## Human A549 proteins photo-crosslinked to clickable sphingolipids: UV-irradiated (light SILAC) versus non-irradiated pull-down

A549 lung cancer cells lacking sphingosine-1-phosphate lyase (SGPL1), so that added sphingosine is channelled into sphingolipids instead of being broken down, were fed a sphingosine analogue carrying a photoactivatable group and a clickable alkyne. UV light cross-links the metabolized lipids to nearby proteins. The lipids were then tagged with biotin by click chemistry and captured on protease-resistant streptavidin beads. Cells that were not irradiated were processed the same way and serve as the background control.

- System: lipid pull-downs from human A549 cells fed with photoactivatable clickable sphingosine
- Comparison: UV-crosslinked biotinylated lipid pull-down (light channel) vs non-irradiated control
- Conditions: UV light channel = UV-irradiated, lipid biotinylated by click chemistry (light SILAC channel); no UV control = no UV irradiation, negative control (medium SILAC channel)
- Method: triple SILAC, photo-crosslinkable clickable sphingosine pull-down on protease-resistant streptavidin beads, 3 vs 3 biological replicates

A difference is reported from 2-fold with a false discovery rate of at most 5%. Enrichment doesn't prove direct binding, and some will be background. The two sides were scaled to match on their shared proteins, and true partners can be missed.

Of 107 proteins tested, 20 were enriched.

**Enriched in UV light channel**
- SLC7A5, Large neutral amino acids transporter small subunit 1	12x, 3/3 agree
- SLC16A3, Monocarboxylate transporter 4	6.4x, 2/2 agree
- SPNS1, Protein spinster homolog 1	6.2x, 3/3 agree
- SRPRB, Signal recognition particle receptor subunit beta	4.9x, 3/3 agree
- SLC16A1, Monocarboxylate transporter 1	4.7x, 3/3 agree
- BSG, Basigin	4.3x, 3/3 agree
- MYADM, Myeloid-associated differentiation marker	4x, 3/3 agree
- SLC35F6, Solute carrier family 35 member F6	3.9x, 3/3 agree
- ITGA3, Integrin alpha-3	3.6x, 2/2 agree
- VDAC1, Non-selective voltage-gated ion channel VDAC1	3.6x, 3/3 agree
- ADGRE5, Adhesion G protein-coupled receptor E5	3.3x, 2/2 agree
- VDAC2, Non-selective voltage-gated ion channel VDAC2	3x, 3/3 agree
- RTN4, Reticulon-4	2.6x, 2/2 agree
- ALDH3A2, Aldehyde dehydrogenase family 3 member A2	2.5x, 3/3 agree
- CMTM6, CKLF-like MARVEL transmembrane domain-containing protein 6	2.4x, 2/2 agree
- PSEN2, Presenilin-2	2.4x, 2/2 agree
- POR, NADPH--cytochrome P450 reductase	2.4x, 3/3 agree
- SLC1A5, Neutral amino acid transporter B(0)	2.3x, 3/3 agree
- STARD3NL, STARD3 N-terminal-like protein	2.1x, 2/2 agree
- CD44, CD44 antigen	2x, 3/3 agree

The proteins enriched by UV cross-linking are mostly membrane proteins, including amino acid and monocarboxylate transporters (SLC7A5, SLC1A5, SLC16A1, SLC16A3) together with basigin, the chaperone of the monocarboxylate transporters. The mitochondrial porins VDAC1 and VDAC2, which have been reported to bind ceramide, also rise. Because the probe is converted into several sphingolipid species and cross-linking reports proximity, enrichment does not by itself show which lipid a protein binds or that the binding is specific.